Net1 (Neuroepithelial cell-transforming gene 1 protein) in Mus musculus [Q9Z206]

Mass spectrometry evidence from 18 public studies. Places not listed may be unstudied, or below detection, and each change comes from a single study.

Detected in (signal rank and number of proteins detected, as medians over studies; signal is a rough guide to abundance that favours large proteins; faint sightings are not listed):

* intestinal crypts  rank 2400 of 4100 (1 study)
* induced regulatory T cells  rank 2400 of 3800 (1 study)
* cytotoxic T cells  rank 3300 of 6000 (1 study)
* CGR8 cells  rank 3500 of 6000 (1 study)
* Hepa 1-6 cells  rank 4300 of 7800 (1 study)
* T cells  rank 4600 of 7400 (1 study)
* lymph node T cells  rank 4600 of 7000 (1 study)
* embryonic fibroblasts  rank 6200 of 8800 (1 study)

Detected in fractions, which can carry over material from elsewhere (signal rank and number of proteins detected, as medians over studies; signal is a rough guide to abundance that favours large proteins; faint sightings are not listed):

* embryonic stem cells, chromatin  rank 2100 of 7900 (1 study)

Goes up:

* anti-CD40 + IL-4 (40 h) vs naive [B cells purified from lymph nodes of adult C57BL/6 mice]: quantified only in CD40 + IL-4 (n=3)
* methyl beta-cyclodextrin (24 h) vs vehicle [membrane fraction of bone marrow cells from INR leukemic mice cultured ex vivo]: 1.6× (n=3)
* early pachytene vs zygotene spermatocytes [sorted male germ cells from mouse testis]: quantified only in Early pachytene (n=3)
* hypoxia vs normoxia, wild type [murine T cells]: 1.6× (n=4)

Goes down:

* Elp3 knockout vs control, both with 50 nM rapamycin [mouse EPP2 pancreatic cancer cells with doxycycline-induced Cas9]: quantified only in control rapamycin (n=5)
* CpG vs mock [MutuDC dendritic cell line from mouse]: 4.4× (n=3)
* zygotene vs leptotene spermatocytes [sorted male germ cells from mouse testis]: quantified only in Leptotene (n=3)

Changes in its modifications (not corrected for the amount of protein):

* S106 phosphorylation (Q9Z206): HBSS starvation (1 h) vs fed DMEM, in ULK1-re-expressing cells [ULK1/ULK2 double knockout mouse embryonic fibroblasts]: 2.3× lower (n=5)
* S106 phosphorylation (Q9Z206): etoposide (0.5 µM, 4 h) vs untreated [mouse embryonic stem cells grown in SILAC medium]: 4.2× lower (n=2)
* S508 phosphorylation (Q9Z206): JAK2 V617F vs wild-type JAK2, both untreated [mouse Ba/F3 pro-B cells expressing JAK2]: quantified only in V617F untreated (n=4)
* S508 phosphorylation (Q9Z206): day 3 vs day 1 after plating, wild-type Erk1 [mouse NIH3T3 cell clones stably expressing human Erk1]: 2.5× lower (n=3)
* S78 and/or S81 phosphorylation (Q9Z206): JAK2 V617F vs wild-type JAK2, both untreated [mouse Ba/F3 pro-B cells expressing JAK2]: 2.6× higher (n=4)